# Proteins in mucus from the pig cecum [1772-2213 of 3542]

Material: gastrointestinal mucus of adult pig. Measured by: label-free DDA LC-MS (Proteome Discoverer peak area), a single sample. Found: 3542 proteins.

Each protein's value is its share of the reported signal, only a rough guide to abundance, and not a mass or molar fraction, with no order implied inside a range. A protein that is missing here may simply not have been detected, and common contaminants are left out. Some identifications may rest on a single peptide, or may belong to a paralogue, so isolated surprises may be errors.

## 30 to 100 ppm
A0A5G2RAQ7 (Cilia and flagella associated protein 47); ACAA1 (3-ketoacyl-CoA thiolase, peroxisomal isoform X1); ADA (Adenosine deaminase); AFDN (Afadin, adherens junction formation factor); AKT1 (Uncharacterized protein); ALDH6A1 (Aldehyde dehydrogenase 6 family member A1); ALG9 (Uncharacterized protein); AP1AR (Adaptor related protein complex 1 associated regulatory protein); AP3B1 (AP-3 complex subunit beta); API5 (Apoptosis inhibitor 5).
APOO (Apolipoprotein O); ARHGAP4 (Rho GTPase activating protein 4); ARPC1A (Actin-related protein 2/3 complex subunit); ARPC3 (Actin-related protein 2/3 complex subunit 3); BAIAP2L1 (BAI1 associated protein 2 like 1); BCL3 (ANK_REP_REGION domain-containing protein); BCS1L (BCS1 homolog, ubiquinol-cytochrome c reductase complex chaperone); BPHL (Uncharacterized protein); BRK1 (BRICK1 subunit of SCAR/WAVE actin nucleating complex); BUD31 (BUD31 homolog).
CARS (Cysteinyl-tRNA synthetase); CASP10 (Caspase 10); CDX2 (Homeobox domain-containing protein); CHMP6 (Charged multivesicular body protein 6); CLPX (ATP-dependent Clp protease ATP-binding subunit clpX-like, mitochondrial isoform X2); COLEC12 (Collectin subfamily member 12); COX15 (Cytochrome c oxidase assembly homolog COX15); CPB2 (Carboxypeptidase B2); CSNK1D (Casein kinase 1 delta); CTPS1 (CTP synthase).
CTPS2 (CTP synthase 2); CTSZ (Cathepsin Z); CYGB (GLOBIN domain-containing protein); DDX18 (RNA helicase); DNAJB11 (DnaJ homolog subfamily B member 11); DPEP1 (Dipeptidase 1); DPM1 (Dolichol-phosphate mannosyltransferase subunit 1); DPP4 (Dipeptidyl peptidase 4); DSTN (Destrin); EIF5B (Eukaryotic translation initiation factor 5B).
EMC2 (ER membrane protein complex subunit 2); FAM151B (Family with sequence similarity 151 member B); FCGRT (Fc fragment of IgG receptor and transporter); GCNT3 (Beta-1,3-galactosyl-O-glycosyl-glycoprotein beta-1,6-N-acetylglucosaminyltransferase 3); GNAS (Guanine nucleotide-binding protein G(s) subunit alpha); GOLGA5 (Golgin A5); GP2 (Glycoprotein 2); HIBCH (3-hydroxyisobutyryl-CoA hydrolase); HNRNPLL (Heterogeneous nuclear ribonucleoprotein L like); IARS2 (Isoleucine--tRNA ligase, mitochondrial).
IRGQ (Immunity related GTPase Q); ITGB2 (Integrin beta); ITPA (Inosine triphosphatase); MAPRE2 (Microtubule associated protein RP/EB family member 2); MCM6 (DNA helicase); MOV10 (Mov10 RISC complex RNA helicase); MRI1 (Methylthioribose-1-phosphate isomerase); MRPL1 (Uncharacterized protein); MRPL4 (Mitochondrial ribosomal protein L4); MTCH2 (Uncharacterized protein).
NAT10 (RNA cytidine acetyltransferase); NOC2L (NOC2 like nucleolar associated transcriptional repressor); OSBP (Oxysterol-binding protein); OTULINL (OTU deubiquitinase with linear linkage specificity like); PARP4 (Poly(ADP-ribose) polymerase family member 4); PBRM1 (Polybromo 1); PELO (Protein pelota homolog); PGP (Phosphoglycolate phosphatase); PLEKHO2 (Uncharacterized protein); PPIG (Peptidylprolyl isomerase G).
PRKAG1 (5'-AMP-activated protein kinase subunit gamma-1); PRKG2 (cGMP-dependent protein kinase); PRPF19 (Uncharacterized protein); PTPA (Serine/threonine-protein phosphatase 2A activator); RABEP2 (Rabaptin, RAB GTPase binding effector protein 2); RAE1 (mRNA export factor); RANBP3 (RAN binding protein 3); RETREG3 (Reticulophagy regulator 3); RFC4 (Replication factor C subunit 4); RPL7L1 (Large ribosomal subunit protein uL30).
RPS27L (40S ribosomal protein S27); SEC11C (Signal peptidase complex catalytic subunit SEC11); SLC12A7 (Solute carrier family 12 member 7); SMARCD2 (Uncharacterized protein); SNAP29 (Synaptosome associated protein 29); SNU13 (Uncharacterized protein); SNX18 (Sorting nexin); SPINT2 (Serine peptidase inhibitor, Kunitz type 2); SRM (Spermidine synthase); SRP54 (Signal recognition particle 54 kDa protein).
SUPT4H1 (Transcription elongation factor SPT4); TAX1BP3 (Tax1-binding protein 3); TECR (S5A_REDUCTASE domain-containing protein); TMEM165 (GDT1 family protein); TMEM177 (Transmembrane protein 177); TPP1 (Tripeptidyl peptidase 1); TPR (Translocated promoter region, nuclear basket protein); TSFM (Ts translation elongation factor, mitochondrial); TSTA3 (Tissue specific transplantation antigen P35B); UBAP2L (Ubiquitin associated protein 2 like).
UBE2I (Uncharacterized protein); UMPS (Uridine 5'-monophosphate synthase); VMA21 (Vacuolar ATPase assembly integral membrane protein VMA21); XAB2 (XPA binding protein 2); YIPF5 (Yip1 domain family member 5).

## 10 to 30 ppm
A0A075B7I9 (Ig-like domain-containing protein); A0A5G2QGM6 (ATPase H+ transporting V1 subunit E1); ABCB6 (ATP binding cassette subfamily B member 6 (Langereis blood group)); ABCC1 (ATP binding cassette subfamily C member 1); ABCF3 (ATP binding cassette subfamily F member 3); ABRAXAS2 (Abraxas 2, BRISC complex subunit); ACADL (Long-chain specific acyl-CoA dehydrogenase, mitochondrial); ACSF2 (Acyl-CoA synthetase family member 2); ACY1 (Aminoacylase-1); ADD3 (Adducin 3); AGL (Amylo-alpha-1, 6-glucosidase, 4-alpha-glucanotransferase); AHSA1 (Activator of HSP90 ATPase activity 1); AK1 (Adenylate kinase isoenzyme 1); AKAP1 (Tudor domain-containing protein); AKAP12 (A-kinase anchoring protein 12); AKAP9 (A-kinase anchoring protein 9); ALCAM (Activated leukocyte cell adhesion molecule); ALDH16A1 (Aldehyde dehydrogenase 16 family member A1); ALOX5 (Arachidonate 5-lipoxygenase); ANKHD1 (KH_dom_type_1 domain-containing protein); ANKS1A (Ankyrin repeat and sterile alpha motif domain containing 1A); AP1G1 (AP-1 complex subunit gamma-1); AP4M1 (AP-4 complex subunit mu-1); APPL1 (Uncharacterized protein).
AQR (RNA helicase aquarius); ARHGAP5 (Rho GTPase activating protein 5); ARHGEF10L (Rho guanine nucleotide exchange factor 10 like); ARL1 (ADP ribosylation factor like GTPase 1); ARL6IP1 (ADP ribosylation factor like GTPase 6 interacting protein 1); ARMC6 (Armadillo repeat containing 6); ASNA1; ATP13A1 (Cation-transporting ATPase); ATP6V0D1 (ATPase H+ transporting V0 subunit d1); ATP6V1C1 (V-type proton ATPase subunit C); ATP6V1D (ATPase H+ transporting V1 subunit D); ATR (ATR serine/threonine kinase); B3GNT2 (Hexosyltransferase); BAIAP2L2 (BAI1 associated protein 2 like 2); BCAP29 (B cell receptor associated protein 29); BCL2L13 (BCL2 like 13); BIN2 (Bridging integrator 2); BPIFB1 (BPI fold containing family B member 1); BRDT (Bromodomain testis associated); C11orf54 (Chromosome 11 open reading frame 54); CA4 (Uncharacterized protein); CAD (Carbamoyl-phosphate synthetase 2, aspartate transcarbamylase, and dihydroorotase); CCAR1 (Cell division cycle and apoptosis regulator 1); CD38 (Uncharacterized protein).
CD44 (CD44 molecule (Indian blood group)); CD58 (Uncharacterized protein); CDC2 (Cell division cycle 2); CDIPT (CDP-diacylglycerol--inositol 3-phosphatidyltransferase); CENPV (Centromere protein V); CHGB (Secretogranin-1); CHID1 (Chitinase domain containing 1); CKM (Creatine kinase M-type); CMBL (Carboxymethylenebutenolidase homolog); CNN3 (Calponin 3); COL17A1 (Collagen type XVII alpha 1 chain); COLGALT1 (Collagen beta(1-O)galactosyltransferase 1); COPS3 (COP9 signalosome subunit 3); COPS7A (COP9 signalosome subunit 7A); COPZ1 (Coatomer protein complex subunit zeta 1); COQ4 (Ubiquinone biosynthesis protein COQ4 homolog, mitochondrial); COX7A2L (Cytochrome c oxidase subunit 7A2 like); CPA1 (Carboxypeptidase A1); CPOX (Uncharacterized protein); CPSF3 (Cleavage and polyadenylation specific factor 3); CPSF6 (Cleavage and polyadenylation specific factor 6); CRACR2A (Calcium release activated channel regulator 2A); CSE1L (Chromosome segregation 1 like); CTSA (Carboxypeptidase).
CUX1 (Cut like homeobox 1); DBNL (Drebrin like); DBT (Dihydrolipoamide acetyltransferase component of pyruvate dehydrogenase complex); DCXR (Dicarbonyl and L-xylulose reductase); DDX4 (Probable ATP-dependent RNA helicase DDX4); DDX42 (DEAD-box helicase 42); DDX46 (DEAD-box helicase 46); DENND2D (DENN domain containing 2D); DHRS7 (Uncharacterized protein); DNAJA3 (DnaJ heat shock protein family (Hsp40) member A3); DNAJC3 (Uncharacterized protein); DPP9 (Dipeptidyl peptidase 9); DRAP1 (DR1 associated protein 1); ECHDC2 (Enoyl-CoA hydratase domain containing 2); ECPAS (Ecm29 proteasome adaptor and scaffold); EFL1 (Elongation factor like GTPase 1); EGFR (Uncharacterized protein); EHD2 (EH domain containing 2); EHD4 (EH domain containing 4); EHHADH (Enoyl-CoA hydratase and 3-hydroxyacyl CoA dehydrogenase); EI24 (EI24 autophagy associated transmembrane protein); EIF1AX (Eukaryotic translation initiation factor 1A, X-chromosomal); ELMO2 (Engulfment and cell motility 2); ELMOD2 (ELMO domain containing 2).
EMD (Emerin); EPS15L1 (Epidermal growth factor receptor pathway substrate 15 like 1); ETF1 (Eukaryotic peptide chain release factor subunit 1 isoform 1); FAH (Fumarylacetoacetase); FAM49B (Uncharacterized protein); FARP1 (FERM, ARH/RhoGEF and pleckstrin domain protein 1); FER (FER tyrosine kinase); FERMT3 (Fermitin family member 3); FGD4 (Uncharacterized protein); FLOT2 (Flotillin); FMNL1 (Formin like 1); FMO5 (Flavin containing dimethylaniline monoxygenase 5); FOXRED1 (FAD dependent oxidoreductase domain containing 1); FUBP1 (Far upstream element binding protein 1); FUT2A (L-Fucosyltransferase); GABARAPL2 (Uncharacterized protein); GALK1 (Galactokinase); GALNT10 (Polypeptide N-acetylgalactosaminyltransferase); GALNT2 (Polypeptide N-acetylgalactosaminyltransferase); GCC2 (GRIP and coiled-coil domain containing 2); GLB1 (Beta-galactosidase); GNB4 (G protein subunit beta 4); GOLGA2 (Uncharacterized protein); GOLGA4 (Golgin A4).
GOSR1 (Golgi SNAP receptor complex member 1); GPRC5A (G protein-coupled receptor class C group 5 member A); GPX4 (Phospholipid hydroperoxide glutathione peroxidase); GTPBP1 (GTP binding protein 1); GTPBP4 (GTP binding protein 4); GYS1 (Uncharacterized protein); HDHD3 (Haloacid dehalogenase like hydrolase domain containing 3); HEXA (Beta-hexosaminidase); HMOX1 (Heme oxygenase 1); HMOX2 (Heme oxygenase 2); HNMT (Histamine N-methyltransferase isoform 1); HNRNPUL1 (Heterogeneous nuclear ribonucleoprotein U like 1); HPRT1 (Hypoxanthine-guanine phosphoribosyltransferase); HTATIP2 (HIV-1 Tat interactive protein 2); HUWE1 (HECT, UBA and WWE domain containing E3 ubiquitin protein ligase 1); IDE (Insulin degrading enzyme); IDH3G (Isocitrate dehydrogenase); ISOC1 (Isochorismatase domain containing 1); ITGB8 (Integrin beta); ITM2B (Integral membrane protein 2B); ITM2C (Integral membrane protein 2C); KDM1A (Lysine-specific histone demethylase); KDSR (3-ketodihydrosphingosine reductase); KIF1B (Kinesin family member 1B).
KLC4 (Kinesin light chain 4); KPNA1 (Uncharacterized protein); LARP4 (La ribonucleoprotein domain family member 4); LIPA (Lipase A, lysosomal acid type); LMO7 (LIM domain 7); LOC100513346 (Coronin); LOC100515741 (UDP-glucuronosyltransferase); LOC100517427 (Ig-like domain-containing protein); LOC100525572 (Ig-like domain-containing protein); LOC102165849 (Uncharacterized protein); LOC110255360 (VLIG-type G domain-containing protein); LOC110258087 (alpha-1,2-Mannosidase); LOC110258309 (C1q domain-containing protein); LOC110261008 (17beta-estradiol 17-dehydrogenase); LOC110261434 (Peptidase S1 domain-containing protein); LOC396790 (Olfactory receptor); LSM7 (LSM7 homolog, U6 small nuclear RNA and mRNA degradation associated); LYN (Tyrosine-protein kinase); MAP4 (Microtubule-associated protein); MCCC2 (Methylcrotonoyl-CoA carboxylase 2); MCM7 (DNA replication licensing factor MCM7); METAP2 (Methionine aminopeptidase 2); MGAM2 (Maltase-glucoamylase 2 (putative)); MIA2 (CTAGE family member 5 isoform 8).
MON2 (MON2 homolog, regulator of endosome-to-Golgi trafficking); MRPL41 (Mitochondrial ribosomal protein L41); MRPL47 (Mitochondrial ribosomal protein L47); MT-ATP8 (ATP synthase F(0) complex subunit 8); MT-ND2 (NADH-ubiquinone oxidoreductase chain 2); MTERF2 (Mitochondrial transcription termination factor 2); MTREX (Exosome RNA helicase MTR4); MX2 (Interferon-induced GTP-binding protein Mx2); MYO1C (Myosin IC); MYO5C (Myosin VC); NACC1 (Nucleus accumbens associated 1); NADK2 (NAD kinase 2, mitochondrial); NAP1L4 (Nucleosome assembly protein 1-like 4); NAXD (ATP-dependent (S)-NAD(P)H-hydrate dehydratase); NCALD (Neurocalcin delta); NCAPG (Non-SMC condensin I complex subunit G); NDC1 (NDC1 transmembrane nucleoporin); NDUFA6 (NADH dehydrogenase [ubiquinone] 1 alpha subcomplex subunit 6); NFKB1 (Uncharacterized protein); NIFK (Nucleolar protein interacting with the FHA domain of MKI67); NOLC1 (Nucleolar and coiled-body phosphoprotein 1); NUCKS1 (Nuclear casein kinase and cyclin dependent kinase substrate 1); NUP160 (Nucleoporin 160); NUP214 (Nucleoporin 214).
NUP35 (Nucleoporin 35); OSBPL10 (Oxysterol-binding protein); P2RX4 (P2X purinoceptor); PAFAH1B3 (Platelet activating factor acetylhydrolase 1b catalytic subunit 3); PALLD (Palladin isoform X1); PARP9 (Poly(ADP-ribose) polymerase family member 9); PARVA (Parvin alpha); PCID2 (PCI domain containing 2); PCMT1 (Protein-L-isoaspartate(D-aspartate) O-methyltransferase); PCYT2 (Ethanolamine-phosphate cytidylyltransferase isoform 1); PES1 (Pescadillo homolog); PGAP1 (Post-GPI attachment to proteins 1); PICK1 (PRKCA 1-interacting protein); PITRM1 (Pitrilysin metallopeptidase 1); PKN1 (Protein kinase N1); PLA2G1B (Phospholipase A2, major isoenzyme); PLEKHA5 (Pleckstrin homology domain containing A5); PLOD3 (Procollagen-lysine,2-oxoglutarate 5-dioxygenase 3); PMPCB (Peptidase, mitochondrial processing beta subunit); POLR2E (RNA polymerase II subunit E); POLRMT (DNA-directed RNA polymerase); PON1 (Paraoxonase 1); PPID (Peptidylprolyl isomerase D); PPIE (Peptidyl-prolyl cis-trans isomerase E).
PPIF (Peptidyl-prolyl cis-trans isomerase F, mitochondrial); PPIL1 (Peptidyl-prolyl cis-trans isomerase); PPM1A (Protein phosphatase, Mg2+/Mn2+ dependent 1A); PPM1G (Protein phosphatase, Mg2+/Mn2+ dependent 1G); PPP2R2A (Serine/threonine-protein phosphatase 2A 55 kDa regulatory subunit B alpha isoform); PPP4C (Serine/threonine-protein phosphatase); PRCP (Prolylcarboxypeptidase); PRMT5 (Protein arginine N-methyltransferase 5); PSEN1 (Presenilin); PSMA2 (Proteasome subunit alpha type); PSMB7 (Proteasome subunit beta type-7); PSMD8 (26S proteasome non-ATPase regulatory subunit 8); PSME4 (Proteasome activator subunit 4); PTPN1 (Tyrosine-protein phosphatase non-receptor type); PTS (6-pyruvoyl tetrahydrobiopterin synthase); PURB (Purine rich element binding protein B); QDPR (Dihydropteridine reductase); QRICH1 (Glutamine rich 1); RAB9A (RAB9A, member RAS oncogene family); RAD21 (Double-strand-break repair protein rad21 homolog); RAD23B (RAD23 homolog B, nucleotide excision repair protein); RBKS (Ribokinase); RELA (Uncharacterized protein); RIN2 (Ras and Rab interactor 2).
RMDN1 (Regulator of microtubule dynamics 1); RNF123 (Ring finger protein 123); RNPS1 (RNA binding protein with serine rich domain 1); RPA2 (Uncharacterized protein); RPS24 (Uncharacterized protein); RRP12 (Ribosomal RNA processing 12 homolog); SAE1 (SUMO1 activating enzyme subunit 1); SAMHD1 (Deoxynucleoside triphosphate triphosphohydrolase SAMHD1); SART1 (Spliceosome associated factor 1, recruiter of U4/U6.U5 tri-snRNP); SATB2 (SATB homeobox 2); SEC16A (SEC16 homolog A, endoplasmic reticulum export factor); SEC24A (Protein transport protein Sec24A isoform 1); SEC24B (Protein transport protein Sec24B isoform b); SEC63 (SEC63 homolog, protein translocation regulator); SERPINB5 (Serpin B5); SERPIND1 (Serpin family D member 1); SETD2 (SET domain containing 2, histone lysine methyltransferase); SFXN3 (Sidoreflexin); SH3GL1 (SH3 domain containing GRB2 like 1, endophilin A2); SH3GL2 (SH3 domain containing GRB2 like 2, endophilin A1); SLA-8 (Ig-like domain-containing protein); SLC25A21 (Solute carrier family 25 member 21); SLC26A3 (Solute carrier family 26 member 3); SLC31A1 (High affinity copper uptake protein 1).
SLC35B2 (Solute carrier family 35 member B2); SLIRP (RRM domain-containing protein); SLK (STE20 like kinase); SLTM (SAFB like transcription modulator); SMARCA2 (SWI/SNF related, matrix associated, actin dependent regulator of chromatin, subfamily a, member 2); SMARCA4 (SWI/SNF related, matrix associated, actin dependent regulator of chromatin, subfamily a, member 4); SMPDL3B (Sphingomyelin phosphodiesterase acid like 3B); SNIP1 (Smad nuclear interacting protein 1); SNX27 (Sorting nexin 27); SNX3 (Sorting nexin 3); SPAG9 (Sperm associated antigen 9); SPATS2L (Spermatogenesis associated serine rich 2 like); SPCS1 (Signal peptidase complex subunit 1); SPINT1 (Serine peptidase inhibitor, Kunitz type 1); SPPL2B (Signal peptide peptidase like 2B); SPTA1 (Spectrin alpha, erythrocytic 1); SQLE (Squalene epoxidase); SRRM2 (Serine/arginine repetitive matrix 2); ST14 (Suppressor of tumorigenicity 14 protein homolog); ST3GAL1 (CMP-N-acetylneuraminate-beta-galactosamide-alpha-2,3-sialyltransferase 1); STK39 (Serine/threonine kinase 39); STRN (Striatin); SUGT1 (SGT1 homolog, MIS12 kinetochore complex assembly cochaperone); SYMPK (Symplekin).
SYNE2 (Spectrin repeat containing nuclear envelope protein 2); SYNGR2 (Synaptogyrin); TAF15 (Uncharacterized protein); TBC1D5 (TBC1 domain family member 5); TBCD (TFCD_C domain-containing protein); TCEA1 (Transcription elongation factor A1); TCOF1 (Treacle ribosome biogenesis factor 1); TEX264 (Testis expressed 264, ER-phagy receptor); THOC5 (THO complex 5); THOC6 (THO complex 6); THOP1 (Thimet oligopeptidase); TIMM21 (Mitochondrial import inner membrane translocase subunit Tim21); TIMM29 (Mitochondrial import inner membrane translocase subunit Tim29); TIMM44 (Mitochondrial import inner membrane translocase subunit TIM44); TMEM116 (Transmembrane protein 116); TMEM87A (Transmembrane protein 87A); TMPRSS4 (Transmembrane serine protease 4); TRIM16 (Uncharacterized protein); TRIM28 (Tripartite motif containing 28); TRIM6 (Tripartite motif containing 6); TRIOBP (TRIO and F-actin binding protein); TRIP11 (Thyroid hormone receptor interactor 11); TRIP13 (Pachytene checkpoint protein 2 homolog); TRMT1L (tRNA methyltransferase 1 like).
TRPM4 (Transient receptor potential cation channel subfamily M member 4); try (Putative trypsinogen); TXNIP (Thioredoxin-interacting protein); UBE2K (Ubiquitin conjugating enzyme E2 K); UBQLN2 (Ubiquilin 2); UEVLD (UEV and lactate/malate dehyrogenase domains); UFC1 (Ubiquitin-fold modifier-conjugating enzyme 1); UNC119 (Protein unc-119 homolog A isoform a); UTP18 (UTP18 small subunit processome component); UTRN (Utrophin); VAT1 (Synaptic vesicle membrane protein VAT-1 homolog); VBP1 (Prefoldin subunit 3); VPS18 (VPS18 core subunit of CORVET and HOPS complexes); VPS28 (Vacuolar protein sorting-associated protein 28 homolog); VPS53 (VPS53 subunit of GARP complex); VTN (Vitronectin); WASF2 (WASP family member 2); WDFY1 (Uncharacterized protein); WDR12 (Ribosome biogenesis protein WDR12); WDR37 (WD repeat domain 37); WDR44 (WD repeat domain 44); WDR77 (WD repeat domain 77); YME1L1 (AAA domain-containing protein); ZMPSTE24 (CAAX prenyl protease).
ZNF33B (Uncharacterized protein).